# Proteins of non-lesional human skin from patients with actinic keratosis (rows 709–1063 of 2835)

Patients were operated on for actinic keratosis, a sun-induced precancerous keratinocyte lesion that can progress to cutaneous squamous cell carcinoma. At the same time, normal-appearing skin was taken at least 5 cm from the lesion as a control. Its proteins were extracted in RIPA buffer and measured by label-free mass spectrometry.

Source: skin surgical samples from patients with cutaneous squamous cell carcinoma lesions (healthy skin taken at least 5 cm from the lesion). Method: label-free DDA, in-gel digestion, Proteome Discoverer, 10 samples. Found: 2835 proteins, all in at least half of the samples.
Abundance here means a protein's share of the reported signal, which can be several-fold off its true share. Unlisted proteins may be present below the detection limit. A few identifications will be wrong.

709. PSMC3 – 26S proteasome regulatory subunit 6A [R4GNH3]; 99 ppm
710. MATR3 – Matrin-3 [A8MXP9]; 99 ppm
711. IGKV1D-33 – Immunoglobulin kappa variable 1-33 [A0A2Q2TTZ9]; 99 ppm
712. PSMC1 – 26S proteasome regulatory subunit 4 [P62191]; 99 ppm
713. CD44 – CD44 antigen [P16070]; 99 ppm
714. TPM1 – Tropomyosin 1 (Alpha), isoform CRA_f [Q6ZN40]; 99 ppm
715. COTL1 – Coactosin-like protein [Q14019]; 98 ppm
716. HRG – Histidine-rich glycoprotein [P04196]; 98 ppm
717. YARS1 – Tyrosine--tRNA ligase, cytoplasmic [P54577]; 98 ppm
718. CDC42 – Cell division control protein 42 homolog [P60953]; 98 ppm
719. APEX1 – DNA repair nuclease/redox regulator APEX1 [P27695]; 97 ppm
720. HYOU1 – Hypoxia up-regulated protein 1 [Q9Y4L1]; 97 ppm
721. HNRNPK – Heterogeneous nuclear ribonucleoprotein K [P61978]; 97 ppm
722. UBIAD1 – UbiA prenyltransferase domain-containing protein 1 [Q9Y5Z9]; 97 ppm
723. ARCN1 – Coatomer subunit delta [P48444]; 96 ppm
724. NSFL1C – NSFL1 cofactor p47 [Q9UNZ2]; 96 ppm
725. NDRG2 – Protein NDRG2 [Q9UN36]; 96 ppm
726. DPP3 – Dipeptidyl peptidase 3 [Q9NY33]; 96 ppm
727. DCTN2 – Dynactin subunit 2 [Q13561]; 96 ppm
728. SEPTIN11 – Septin [D6RER5]; 96 ppm
729. SSBP1 – Single-stranded DNA-binding protein, mitochondrial [Q04837]; 96 ppm
730. PLTP – Phospholipid transfer protein [P55058]; 95 ppm
731. PTPA – Serine/threonine-protein phosphatase 2A activator [F6WIT2]; 95 ppm
732. PSMD1 – 26S proteasome non-ATPase regulatory subunit 1 [Q99460]; 95 ppm
733. THY1 – Thy-1 antigen [E9PNQ8]; 95 ppm
734. ARF4 – ADP-ribosylation factor 4 [P18085]; 95 ppm
735. TTLL12 – Tubulin--tyrosine ligase-like protein 12 [Q14166]; 95 ppm
736. PSMD6 – 26S proteasome non-ATPase regulatory subunit 6 [Q15008]; 95 ppm
737. DDX17 – RNA helicase [A0A5H1ZRQ2]; 95 ppm
738. NDRG1 – Protein NDRG1 [Q92597]; 95 ppm
739. EEA1 – Early endosome antigen 1 [Q15075]; 94 ppm
740. GGT5 – Glutathione hydrolase 5 proenzyme [P36269]; 94 ppm
741. NOP56 – Nucleolar protein 56 [A0A494C128]; 94 ppm
742. CAVIN3 – Caveolae-associated protein 3 [Q969G5]; 94 ppm
743. PSMB6 – Proteasome subunit beta type-6 [P28072]; 93 ppm
744. ABHD14B – Putative protein-lysine deacylase ABHD14B [Q96IU4]; 93 ppm
745. COPB1 – Coatomer subunit beta [P53618]; 93 ppm
746. RPL19 – Ribosomal protein L19 [A0A7I2YQG2]; 93 ppm
747. HDLBP – Vigilin [Q00341]; 92 ppm
748. EIF3B – Eukaryotic translation initiation factor 3 subunit B [P55884]; 92 ppm
749. KIF5B – Kinesin-1 heavy chain [P33176]; 92 ppm
750. IGKV3D-11 – Immunoglobulin kappa variable 3D-11 [A0A0A0MRZ8]; 92 ppm
751. TMEM33 – Transmembrane protein 33 [D6RAA6]; 91 ppm
752. SNRPD2 – Small nuclear ribonucleoprotein Sm D2 [P62316]; 91 ppm
753. OTUB1 – Ubiquitin thioesterase [J3KR44]; 91 ppm
754. CLEC3B – Tetranectin [E9PHK0]; 91 ppm
755. FARSB – Phenylalanine--tRNA ligase beta subunit [Q9NSD9]; 90 ppm
756. AIFM1 – Apoptosis-inducing factor 1, mitochondrial [O95831]; 90 ppm
757. RAB10 – Ras-related protein Rab-10 [P61026]; 90 ppm
758. EIF2S3 – Eukaryotic translation initiation factor 2 subunit 3 [P41091]; 90 ppm
759. DCXR – L-xylulose reductase [J3KS22]; 90 ppm
760. CTNNB1 – Catenin beta-1 [A0A2R8YCH5]; 89 ppm
761. HEXB – Beta-hexosaminidase subunit beta [P07686]; 89 ppm
762. RPL21 – 60S ribosomal protein L21 [G3V1B3]; 89 ppm
763. KHSRP – Far upstream element-binding protein 2 [Q92945]; 89 ppm
764. PIP – Prolactin-inducible protein [P12273]; 88 ppm
765. A0A3B3ITX4 – Uncharacterized protein; 88 ppm
766. PGRMC2 – Membrane-associated progesterone receptor component 2 [O15173]; 88 ppm
767. FKBP4 – Peptidyl-prolyl cis-trans isomerase FKBP4 [Q02790]; 88 ppm
768. ALDH1B1 – Aldehyde dehydrogenase X, mitochondrial [P30837]; 87 ppm
769. KRT3 – Keratin, type II cytoskeletal 3 [P12035]; 87 ppm
770. ALDH1L1 – Cytosolic 10-formyltetrahydrofolate dehydrogenase [O75891]; 87 ppm
771. CDH1 – Cadherin-1 [P12830]; 87 ppm
772. IGKV3-20 – Immunoglobulin kappa variable 3-20 [P01619]; 87 ppm
773. PRPF8 – Pre-mRNA-processing-splicing factor 8 [Q6P2Q9]; 87 ppm
774. RPL35 – Large ribosomal subunit protein uL29 [P42766]; 87 ppm
775. PCBP2 – Poly(rC)-binding protein 2 [F8VZX2]; 87 ppm
776. CYRIB – CYFIP-related Rac1 interactor B [Q9NUQ9]; 87 ppm
777. COPB2 – Coatomer subunit beta' [H0Y938]; 87 ppm
778. TMEM109 – Voltage-gated monoatomic cation channel TMEM109 [Q9BVC6]; 87 ppm
779. RNASE4 – Ribonuclease 4 [P34096]; 86 ppm
780. GSTM3 – Glutathione S-transferase Mu 3 [P21266]; 86 ppm
781. GSTK1 – Glutathione S-transferase kappa 1 [Q9Y2Q3]; 86 ppm
782. ARL6IP5 – PRA1 family protein 3 [O75915]; 86 ppm
783. PSMC6 – 26S proteasome regulatory subunit 10B [A0A087X2I1]; 86 ppm
784. LETM1 – Mitochondrial proton/calcium exchanger protein [O95202]; 86 ppm
785. SEC22B – Vesicle-trafficking protein SEC22b [O75396]; 86 ppm
786. PODN – Podocan [Q7Z5L7]; 85 ppm
787. OLFML1 – Olfactomedin-like protein 1 [Q6UWY5]; 85 ppm
788. SEC31A – Protein transport protein Sec31A [D6REX3]; 85 ppm
789. RTN3 – Reticulon-3 [O95197]; 85 ppm
790. SNRNP200 – U5 small nuclear ribonucleoprotein 200 kDa helicase [O75643]; 85 ppm
791. API5 – Apoptosis inhibitor 5 [Q9BZZ5]; 84 ppm
792. PTK7 – Inactive tyrosine-protein kinase 7 [Q13308]; 84 ppm
793. ATP6V1B2 – V-type proton ATPase subunit B, brain isoform [P21281]; 84 ppm
794. PPA2 – Inorganic pyrophosphatase 2, mitochondrial [Q9H2U2]; 84 ppm
795. SYNGR2 – Synaptogyrin-2 [O43760]; 83 ppm
796. ALDH6A1 – Methylmalonate-semialdehyde/malonate-semialdehyde dehydrogenase [acylating], mitochondrial [Q02252]; 83 ppm
797. H2AC20 – Histone H2A type 2-C [Q16777]; 83 ppm
798. TXNL1 – Thioredoxin-like protein 1 [O43396]; 83 ppm
799. GNAS – Guanine nucleotide-binding protein G(s) subunit alpha isoforms XLas [Q5JWF2]; 83 ppm
800. GNB1 – Guanine nucleotide-binding protein G(I)/G(S)/G(T) subunit beta-1 [P62873]; 82 ppm
801. AGPAT3 – 1-acyl-sn-glycerol-3-phosphate acyltransferase gamma [Q9NRZ7]; 82 ppm
802. FBL – rRNA 2'-O-methyltransferase fibrillarin [P22087]; 82 ppm
803. BLVRA – Biliverdin reductase A [P53004]; 82 ppm
804. HARS1 – Histidine--tRNA ligase, cytoplasmic [A0A6Q8PHA5]; 82 ppm
805. KLK10 – Kallikrein-10 [O43240]; 82 ppm
806. AKR1B1 – Aldo-keto reductase family 1 member B1 [P15121]; 81 ppm
807. ATP1B1 – Sodium/potassium-transporting ATPase subunit beta-1 [P05026]; 81 ppm
808. CPNE3 – Copine-3 [O75131]; 81 ppm
809. SRPRB – Signal recognition particle receptor subunit beta [Q9Y5M8]; 81 ppm
810. TPR – Nucleoprotein TPR [P12270]; 80 ppm
811. ERP44 – Endoplasmic reticulum resident protein 44 [Q9BS26]; 80 ppm
812. FKBP1A – Peptidyl-prolyl cis-trans isomerase FKBP1A [P62942]; 80 ppm
813. EHD4 – EH domain-containing protein 4 [Q9H223]; 79 ppm
814. PTGES3 – Prostaglandin E synthase 3 [A0A087WYT3]; 79 ppm
815. OLFM4 – Olfactomedin-4 [Q6UX06]; 79 ppm
816. SLC3A2 – 4F2 cell-surface antigen heavy chain [F5GZS6]; 79 ppm
817. SERPIND1 – Heparin cofactor 2 [P05546]; 79 ppm
818. AGT – Angiotensinogen [A0A7P0Z441]; 78 ppm
819. CTSC – Dipeptidyl peptidase 1 [P53634]; 78 ppm
820. RAC1 – Ras-related C3 botulinum toxin substrate 1 [P63000]; 78 ppm
821. PARVA – Alpha-parvin [Q9NVD7]; 78 ppm
822. CALB2 – Calretinin [P22676]; 78 ppm
823. NUTF2 – Nuclear transport factor 2 [P61970]; 77 ppm
824. USP14 – Ubiquitin carboxyl-terminal hydrolase 14 [P54578]; 77 ppm
825. SF3B1 – Splicing factor 3B subunit 1 [O75533]; 77 ppm
826. SEC61A1 – Protein transport protein Sec61 subunit alpha isoform 1 [B4DR61]; 77 ppm
827. AACS – Acetoacetyl-CoA synthetase [Q86V21]; 76 ppm
828. CNN1 – Calponin-1 [P51911]; 76 ppm
829. NACA – Nascent polypeptide-associated complex subunit alpha [H0YHX9]; 76 ppm
830. AP1G1 – AP-1 complex subunit gamma-1 [O43747]; 76 ppm
831. MCCC2 – Methylcrotonoyl-CoA carboxylase beta chain, mitochondrial [Q9HCC0]; 76 ppm
832. H3BNC9 – 40S ribosomal protein S17; 76 ppm
833. F2 – Prothrombin [P00734]; 76 ppm
834. COPG1 – Coatomer subunit gamma-1 [Q9Y678]; 75 ppm
835. FUBP1 – Far upstream element-binding protein 1 [Q96AE4]; 75 ppm
836. AKR1C2 – Aldo-keto reductase family 1 member C2 [P52895]; 75 ppm
837. MYL12B – Myosin regulatory light chain 12B [O14950]; 75 ppm
838. CORO1B – Coronin-1B [Q9BR76]; 75 ppm
839. RALY – RNA-binding protein Raly [Q9UKM9]; 75 ppm
840. HSD17B12 – Very-long-chain 3-oxoacyl-CoA reductase [Q53GQ0]; 75 ppm
841. CORO1C – Coronin-1C [Q9ULV4]; 75 ppm
842. GARS1 – Diadenosine tetraphosphate synthetase [A0A6Q8PHH9]; 74 ppm
843. RPS28 – Small ribosomal subunit protein eS28 [P62857]; 74 ppm
844. SERPINB4 – Serpin B4 [P48594]; 74 ppm
845. COL15A1 – Collagen alpha-1(XV) chain [A0A087X0K0]; 74 ppm
846. PLG – Plasminogen [P00747]; 74 ppm
847. SULT2B1 – Sulfotransferase 2B1 [O00204]; 74 ppm
848. PSMB4 – Proteasome subunit beta type-4 [P28070]; 74 ppm
849. HMGB1 – High mobility group protein B1 [Q5T7C4]; 74 ppm
850. ARPC5 – Actin-related protein 2/3 complex subunit 5 [O15511]; 74 ppm
851. MYH14 – Myosin-14 [Q7Z406]; 73 ppm
852. CPA4 – Carboxypeptidase A4 [Q9UI42]; 73 ppm
853. SNRPD1 – Small nuclear ribonucleoprotein Sm D1 [P62314]; 73 ppm
854. HNRNPF – Heterogeneous nuclear ribonucleoprotein F [P52597]; 73 ppm
855. NONO – Non-POU domain-containing octamer-binding protein [A0A7I2V535]; 72 ppm
856. HDGF – Hepatoma-derived growth factor [P51858]; 72 ppm
857. EML2 – Echinoderm microtubule-associated protein-like 2 [O95834]; 72 ppm
858. VWF – von Willebrand factor [P04275]; 72 ppm
859. DDX5 – DEAD box protein 5 [J3KTA4]; 72 ppm
860. SNRPB – Small nuclear ribonucleoprotein-associated proteins B and B' [P14678]; 72 ppm
861. UBE2L3 – Ubiquitin-conjugating enzyme E2 L3 [P68036]; 72 ppm
862. DYNC1LI1 – Cytoplasmic dynein 1 light intermediate chain 1 [Q9Y6G9]; 71 ppm
863. LRRC47 – Leucine-rich repeat-containing protein 47 [Q8N1G4]; 71 ppm
864. GART – Trifunctional purine biosynthetic protein adenosine-3 [P22102]; 71 ppm
865. KRT75 – Keratin, type II cytoskeletal 75 [O95678]; 71 ppm
866. ETF1 – Eukaryotic peptide chain release factor subunit 1 [B7Z7P8]; 71 ppm
867. EWSR1 – RNA-binding protein EWS [B0QYK0]; 70 ppm
868. PSMD12 – 26S proteasome non-ATPase regulatory subunit 12 [O00232]; 70 ppm
869. SNRPD3 – Small nuclear ribonucleoprotein Sm D3 [P62318]; 70 ppm
870. TPT1 – Translationally-controlled tumor protein [Q5W0H4]; 70 ppm
871. ATP6V1E1 – V-type proton ATPase subunit E 1 [P36543]; 70 ppm
872. FUS – RNA-binding protein FUS [P35637]; 70 ppm
873. PDLIM1 – PDZ and LIM domain protein 1 [O00151]; 70 ppm
874. MYADM – Myeloid-associated differentiation marker [C9JJV6]; 70 ppm
875. TST – Thiosulfate sulfurtransferase [Q16762]; 69 ppm
876. CYFIP1 – Cytoplasmic FMR1-interacting protein 1 [Q7L576]; 69 ppm
877. ACAA1 – 3-ketoacyl-CoA thiolase, peroxisomal [P09110]; 68 ppm
878. SLC25A24 – Mitochondrial adenyl nucleotide antiporter SLC25A24 [Q6NUK1]; 68 ppm
879. EIF3I – Eukaryotic translation initiation factor 3 subunit I [A0A7I2YQF8]; 68 ppm
880. SCARB2 – Lysosome membrane protein 2 [A0A1W2PQR6]; 68 ppm
881. POR – NADPH--cytochrome P450 reductase [P16435]; 68 ppm
882. ORM2 – Alpha-1-acid glycoprotein 2 [P19652]; 68 ppm
883. AP1B1 – AP-1 complex subunit beta-1 [Q10567]; 68 ppm
884. EHD1 – EH domain-containing protein 1 [A0A024R571]; 68 ppm
885. MTCH2 – Mitochondrial carrier homolog 2 [Q9Y6C9]; 67 ppm
886. GDI1 – Rab GDP dissociation inhibitor alpha [P31150]; 67 ppm
887. ERP29 – Endoplasmic reticulum resident protein 29 [P30040]; 67 ppm
888. CAPZB – F-actin-capping protein subunit beta [B1AK88]; 67 ppm
889. STT3A – Dolichyl-diphosphooligosaccharide--protein glycosyltransferase subunit STT3A [P46977]; 67 ppm
890. ARPC1A – Actin-related protein 2/3 complex subunit 1A [Q92747]; 67 ppm
891. EIF2S1 – Eukaryotic translation initiation factor 2 subunit 1 [P05198]; 67 ppm
892. ALDH4A1 – Delta-1-pyrroline-5-carboxylate dehydrogenase, mitochondrial [P30038]; 66 ppm
893. FMOD – Fibromodulin [A0A3B3IRN5]; 66 ppm
894. PEDS1-UBE2V1 – HCG2044781 [I3L0A0]; 66 ppm
895. ITIH1 – Inter-alpha-trypsin inhibitor heavy chain H1 [P19827]; 66 ppm
896. SAR1A – Small COPII coat GTPase SAR1A [Q9NR31]; 66 ppm
897. DCTN1 – Dynactin subunit 1 [E7EX90]; 66 ppm
898. NDUFV2 – NADH dehydrogenase [ubiquinone] flavoprotein 2, mitochondrial [E7EPT4]; 66 ppm
899. COL17A1 – Collagen alpha-1(XVII) chain [Q9UMD9]; 66 ppm
900. ECI1 – Enoyl-CoA delta isomerase 1, mitochondrial [P42126]; 65 ppm
901. HUWE1 – E3 ubiquitin-protein ligase HUWE1 [Q7Z6Z7]; 65 ppm
902. UGDH – UDP-glucose 6-dehydrogenase [O60701]; 65 ppm
903. SPTB – Spectrin beta chain, erythrocytic [P11277]; 65 ppm
904. XPNPEP1 – Xaa-Pro aminopeptidase 1 [Q9NQW7]; 65 ppm
905. ADD1 – Alpha-adducin [E7ENY0]; 65 ppm
906. RO60 – RNA-binding protein RO60 [P10155]; 64 ppm
907. DHX15 – ATP-dependent RNA helicase DHX15 [O43143]; 64 ppm
908. FERMT3 – Fermitin family homolog 3 [Q86UX7]; 64 ppm
909. ANP32A – Acidic leucine-rich nuclear phosphoprotein 32 family member A [P39687]; 64 ppm
910. IPO4 – Importin-4 [Q8TEX9]; 64 ppm
911. PAFAH1B1 – Platelet-activating factor acetylhydrolase IB subunit beta [P43034]; 64 ppm
912. KARS1 – Lysine--tRNA ligase [Q15046]; 64 ppm
913. PCK2 – Phosphoenolpyruvate carboxykinase [GTP], mitochondrial [Q16822]; 63 ppm
914. TARS1 – Threonine--tRNA ligase 1, cytoplasmic [P26639]; 63 ppm
915. NCKAP1 – Nck-associated protein 1 [Q9Y2A7]; 63 ppm
916. RPL36 – Large ribosomal subunit protein eL36 [Q9Y3U8]; 63 ppm
917. NDUFA4 – Cytochrome c oxidase subunit NDUFA4 [O00483]; 63 ppm
918. LMAN2 – Vesicular integral-membrane protein VIP36 [Q12907]; 63 ppm
919. ALAD – Delta-aminolevulinic acid dehydratase [P13716]; 63 ppm
920. MOGS – Mannosyl-oligosaccharide glucosidase [Q13724]; 63 ppm
921. GLTP – Glycolipid transfer protein [Q9NZD2]; 63 ppm
922. AP2A1 – AP-2 complex subunit alpha-1 [O95782]; 63 ppm
923. ISOC1 – Isochorismatase domain-containing protein 1 [D6RGE2]; 63 ppm
924. DDX3X – ATP-dependent RNA helicase DDX3X [O00571]; 62 ppm
925. PSMD8 – 26S proteasome non-ATPase regulatory subunit 8 [P48556]; 62 ppm
926. TMPO – Lamina-associated polypeptide 2, isoforms beta/gamma [P42167]; 62 ppm
927. CDC37 – Hsp90 co-chaperone Cdc37 [Q16543]; 62 ppm
928. RDH11 – Retinol dehydrogenase 11 [Q8TC12]; 62 ppm
929. AKR1C3 – Aldo-keto reductase family 1 member C3 [A0A0A0MSS8]; 62 ppm
930. CD81 – Tetraspanin [E9PRJ8]; 62 ppm
931. B2M – Beta-2-microglobulin [H0YLF3]; 62 ppm
932. PARP1 – Poly [ADP-ribose] polymerase 1 [P09874]; 62 ppm
933. ASPRV1 – Retroviral-like aspartic protease 1 [Q53RT3]; 62 ppm
934. ILK – 59 kDa serine/threonine-protein kinase [A0A0A0MTH3]; 62 ppm
935. OLA1 – Obg-like ATPase 1 [Q9NTK5]; 62 ppm
936. LGALS3BP – Galectin-3-binding protein [Q08380]; 62 ppm
937. COL3A1 – Collagen alpha-1(III) chain [P02461]; 61 ppm
938. IGHG4 – Immunoglobulin heavy constant gamma 4 [P01861]; 61 ppm
939. DBNL – Drebrin-like protein [Q9UJU6]; 61 ppm
940. LRRC59 – Leucine-rich repeat-containing protein 59 [Q96AG4]; 61 ppm
941. SPCS2 – Microsomal signal peptidase 25 kDa subunit [A0A087WUC6]; 61 ppm
942. NIPSNAP2 – Protein NipSnap homolog 2 [O75323]; 61 ppm
943. SEC24C – Protein transport protein Sec24C [P53992]; 61 ppm
944. COMT – Catechol O-methyltransferase [P21964]; 61 ppm
945. CD36 – Platelet glycoprotein 4 [P16671]; 61 ppm
946. PFKP – ATP-dependent 6-phosphofructokinase, platelet type [Q01813]; 60 ppm
947. PMM2 – Phosphomannomutase 2 [O15305]; 60 ppm
948. CD163 – Scavenger receptor cysteine-rich type 1 protein M130 [F5GZZ9]; 60 ppm
949. UPF1 – Regulator of nonsense transcripts 1 [Q92900]; 60 ppm
950. PSAT1 – Phosphoserine aminotransferase [Q9Y617]; 60 ppm
951. DDT – D-dopachrome decarboxylase [P30046]; 60 ppm
952. PLD3 – 5'-3' exonuclease PLD3 [Q8IV08]; 60 ppm
953. SKP1 – S-phase kinase-associated protein 1 [E5RJR5]; 59 ppm
954. PAFAH1B2 – Platelet-activating factor acetylhydrolase IB subunit alpha2 [P68402]; 59 ppm
955. TNKS1BP1 – 182 kDa tankyrase-1-binding protein [Q9C0C2]; 59 ppm
956. BZW1 – eIF5-mimic protein 2 [Q7L1Q6]; 59 ppm
957. RHOT2 – Mitochondrial Rho GTPase 2 [Q8IXI1]; 59 ppm
958. ACTG1 – Actin, cytoplasmic 2 [P63261]; 59 ppm
959. TSPO – Translocator protein [P30536]; 59 ppm
960. ITGB4 – Integrin beta-4 [P16144]; 59 ppm
961. PRPF19 – Pre-mRNA-processing factor 19 [Q9UMS4]; 58 ppm
962. CLIC4 – Chloride intracellular channel protein 4 [Q9Y696]; 58 ppm
963. FBP1 – Fructose-1,6-bisphosphatase 1 [P09467]; 58 ppm
964. CARS1 – Cysteinyl-tRNA synthetase [B4DKY1]; 58 ppm
965. MGST3 – Glutathione S-transferase 3, mitochondrial [O14880]; 58 ppm
966. PRMT1 – Protein arginine N-methyltransferase 1 [E9PKG1]; 57 ppm
967. SUCLA2 – Succinate--CoA ligase [A0A2R8Y6Y7]; 57 ppm
968. HSPA2 – Heat shock-related 70 kDa protein 2 [P54652]; 57 ppm
969. NANS – N-acetylneuraminate-9-phosphate synthase [Q9NR45]; 57 ppm
970. MCAM – Cell surface glycoprotein MUC18 [P43121]; 57 ppm
971. DDX6 – Probable ATP-dependent RNA helicase DDX6 [P26196]; 57 ppm
972. PLIN5 – Perilipin-5 [Q00G26]; 56 ppm
973. HINT1 – Histidine triad nucleotide-binding protein 1 [D6RE99]; 56 ppm
974. TTC39B – Tetratricopeptide repeat protein 39B [Q5VTQ0]; 56 ppm
975. ACACA – Acetyl-CoA carboxylase 1 [Q13085]; 56 ppm
976. NSDHL – Sterol-4-alpha-carboxylate 3-dehydrogenase, decarboxylating [Q15738]; 56 ppm
977. EPHX2 – Bifunctional epoxide hydrolase 2 [E5RFU2]; 56 ppm
978. LANCL1 – Glutathione S-transferase LANCL1 [O43813]; 56 ppm
979. MAP4 – Microtubule-associated protein 4 [P27816]; 56 ppm
980. GPX1 – Glutathione peroxidase 1 [P07203]; 56 ppm
981. PSMB5 – Proteasome subunit beta type-5 [P28074]; 56 ppm
982. OXCT1 – Succinyl-CoA:3-ketoacid coenzyme A transferase 1, mitochondrial [P55809]; 55 ppm
983. AFM – Afamin [P43652]; 55 ppm
984. LAMB1 – Laminin subunit beta-1 [P07942]; 55 ppm
985. BCAT2 – Branched-chain-amino-acid aminotransferase [M0QXF9]; 55 ppm
986. TUBB2A – Tubulin beta-2A chain [Q13885]; 55 ppm
987. TBCA – Tubulin-specific chaperone A [O75347]; 55 ppm
988. MRC1 – Macrophage mannose receptor 1 [P22897]; 54 ppm
989. IMPA2 – Inositol monophosphatase 2 [O14732]; 54 ppm
990. PREP – Prolyl endopeptidase [P48147]; 54 ppm
991. PLA2G2A – Phospholipase A2 [A0A3B3IRX2]; 54 ppm
992. SEC13 – Protein SEC13 homolog [P55735]; 54 ppm
993. APPL1 – DCC-interacting protein 13-alpha [Q9UKG1]; 54 ppm
994. IARS2 – Isoleucine--tRNA ligase, mitochondrial [Q9NSE4]; 54 ppm
995. NUDT5 – ADP-sugar pyrophosphatase [A6NFX8]; 54 ppm
996. FLOT1 – Flotillin [A0A140T9R1]; 53 ppm
997. SLC25A6 – ADP/ATP translocase 3 [P12236]; 53 ppm
998. PSMD4 – 26S proteasome non-ATPase regulatory subunit 4 [P55036]; 53 ppm
999. KRT71 – Keratin, type II cytoskeletal 71 [Q3SY84]; 53 ppm
1000. HNRNPH1 – Heterogeneous nuclear ribonucleoprotein H [E9PCY7]; 53 ppm
1001. BDH2 – Dehydrogenase/reductase SDR family member 6 [Q9BUT1]; 53 ppm
1002. ACSS2 – Acetyl-coenzyme A synthetase, cytoplasmic [Q9NR19]; 53 ppm
1003. PSMB2 – Proteasome subunit beta type-2 [P49721]; 53 ppm
1004. SYPL1 – Synaptophysin-like protein 1 [C9JYN0]; 53 ppm
1005. SERPINB13 – Serpin B13 [Q9UIV8]; 52 ppm
1006. HPRT1 – Hypoxanthine-guanine phosphoribosyltransferase [P00492]; 52 ppm
1007. RPS26 – Small ribosomal subunit protein eS26 [P62854]; 52 ppm
1008. PRKAR1A – cAMP-dependent protein kinase type I-alpha regulatory subunit [P10644]; 52 ppm
1009. IDH3A – Isocitrate dehydrogenase [NAD] subunit alpha, mitochondrial [P50213]; 52 ppm
1010. CCAR2 – Cell cycle and apoptosis regulator protein 2 [Q8N163]; 52 ppm
1011. PC – Pyruvate carboxylase, mitochondrial [P11498]; 52 ppm
1012. DYNLL1 – Dynein light chain 1, cytoplasmic [P63167]; 52 ppm
1013. SUPT16H – FACT complex subunit SPT16 [Q9Y5B9]; 52 ppm
1014. LONP1 – Lon protease homolog, mitochondrial [K7EKE6]; 52 ppm
1015. HSPE1 – 10 kDa heat shock protein, mitochondrial [P61604]; 52 ppm
1016. LCN1 – Lipocalin-1 [P31025]; 52 ppm
1017. TKFC – Triokinase/FMN cyclase [Q3LXA3]; 52 ppm
1018. CYP51A1 – Lanosterol 14-alpha demethylase [Q16850]; 51 ppm
1019. IFI16 – Gamma-interferon-inducible protein 16 [Q16666]; 51 ppm
1020. NCCRP1 – F-box only protein 50 [Q6ZVX7]; 51 ppm
1021. SEC11A – Signal peptidase complex catalytic subunit SEC11 [H0YNX5]; 51 ppm
1022. GET3 – ATPase GET3 [O43681]; 51 ppm
1023. NBAS – NBAS subunit of NRZ tethering complex [A2RRP1]; 51 ppm
1024. AKR7A2 – Aflatoxin B1 aldehyde reductase member 2 [O43488]; 51 ppm
1025. LAMA4 – Laminin subunit alpha-4 [Q16363]; 50 ppm
1026. PURA – Transcriptional activator protein Pur-alpha [Q00577]; 50 ppm
1027. RPS27L – 40S ribosomal protein S27 [C9JLI6]; 50 ppm
1028. CES1 – Liver carboxylesterase 1 [P23141]; 50 ppm
1029. PPP3CA – Protein phosphatase 3 catalytic subunit alpha [Q08209]; 50 ppm
1030. RAP1GDS1 – Rap1 GTPase-GDP dissociation stimulator 1 [P52306]; 50 ppm
1031. GNAI3 – Guanine nucleotide-binding protein G(i) subunit alpha-3 [P08754]; 50 ppm
1032. FLNA – Filamin-A [P21333]; 50 ppm
1033. EBP – 3-beta-hydroxysteroid-Delta(8),Delta(7)-isomerase [Q15125]; 50 ppm
1034. ACAT1 – Acetyl-CoA acetyltransferase, mitochondrial [P24752]; 50 ppm
1035. TWF1 – Twinfilin-1 [Q12792]; 49 ppm
1036. VPS29 – Vacuolar protein sorting-associated protein 29 [F8VXU5]; 49 ppm
1037. ABCD3 – ATP-binding cassette sub-family D member 3 [A0A3B3ITW3]; 49 ppm
1038. S100A2 – Protein S100-A2 [P29034]; 49 ppm
1039. COX6C – Cytochrome c oxidase subunit 6C [P09669]; 49 ppm
1040. CFD – Complement factor D [P00746]; 49 ppm
1041. ELAVL1 – ELAV-like protein 1 [Q15717]; 49 ppm
1042. GPT – Alanine aminotransferase 1 [P24298]; 49 ppm
1043. ARF1 – ADP-ribosylation factor 1 [P84077]; 49 ppm
1044. GSR – Glutathione reductase, mitochondrial [P00390]; 49 ppm
1045. SRSF3 – Serine/arginine-rich splicing factor 3 [P84103]; 49 ppm
1046. TMED9 – Transmembrane emp24 domain-containing protein 9 [Q9BVK6]; 49 ppm
1047. HEXA – Beta-hexosaminidase subunit alpha [P06865]; 49 ppm
1048. SUN1 – SUN domain-containing protein 1 [H0Y742]; 48 ppm
1049. VPS26A – Vacuolar protein sorting-associated protein 26A [S4R3Q6]; 48 ppm
1050. PUF60 – 60 kDa poly(U)-binding-splicing factor [A0A0J9YYL3]; 48 ppm
1051. SACM1L – Phosphatidylinositol-3-phosphatase SAC1 [A0A5F9ZHN7]; 48 ppm
1052. RPL28 – 60S ribosomal protein L28 [H0YKD8]; 48 ppm
1053. REEP5 – Receptor expression-enhancing protein 5 [Q00765]; 48 ppm
1054. DPP4 – Dipeptidyl peptidase 4 [A0A7I2V2R5]; 48 ppm
1055. EMILIN1 – EMILIN-1 [Q9Y6C2]; 48 ppm
1056. LPCAT3 – Lysophospholipid acyltransferase 5 [Q6P1A2]; 48 ppm
1057. FABP9 – Fatty acid-binding protein 9 [Q0Z7S8]; 48 ppm
1058. ADK – Adenosine kinase [P55263]; 48 ppm
1059. PACSIN2 – Protein kinase C and casein kinase substrate in neurons protein 2 [A0A0U1RR22]; 48 ppm
1060. SF3A1 – Splicing factor 3A subunit 1 [Q15459]; 47 ppm
1061. BSG – Basigin [A0A7P0TA85]; 47 ppm
1062. OXSR1 – Serine/threonine-protein kinase OSR1 [O95747]; 47 ppm
1063. MVD – Diphosphomevalonate decarboxylase [P53602]; 47 ppm